# IPO8, Importin N-terminal domain-containing protein, Gallus gallus

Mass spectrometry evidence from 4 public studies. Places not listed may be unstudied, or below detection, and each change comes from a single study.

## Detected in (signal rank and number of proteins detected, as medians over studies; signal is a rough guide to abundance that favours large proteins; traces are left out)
- DT40 cells — #2500 of 5100 (2 studies, 2400 to 2600)
- chondrogenic micromass culture — #3200 of 5900 (1 study)
- brain — #4300 of 6300 (1 study)

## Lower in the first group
- day 15 vs day 1 of chondrogenic culture [chondrogenic micromass cultures from chicken embryonic limb bud chondroprogenitor cells]: 3.2-fold (n=3)
- day 6 vs day 1 of chondrogenic culture [chondrogenic micromass cultures from chicken embryonic limb bud chondroprogenitor cells]: 1.8-fold (n=3)